## PLXDC2 (PSI domain-containing protein) in Cavia porcellus [A0A286Y0Z0]

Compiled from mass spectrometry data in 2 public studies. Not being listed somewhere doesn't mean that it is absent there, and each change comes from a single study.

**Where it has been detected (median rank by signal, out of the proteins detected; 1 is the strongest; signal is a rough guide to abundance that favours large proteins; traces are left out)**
  sclera [#780 of 6100 (1 study)]
  choroid [#2400 of 6700 (1 study)]

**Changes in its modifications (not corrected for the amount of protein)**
  S504 phosphorylation (XP_003463933.1): aortic constriction plus isoproterenol heart failure vs sham control, in left ventricle free wall of guinea pig hearts: 1.3x higher (n=4)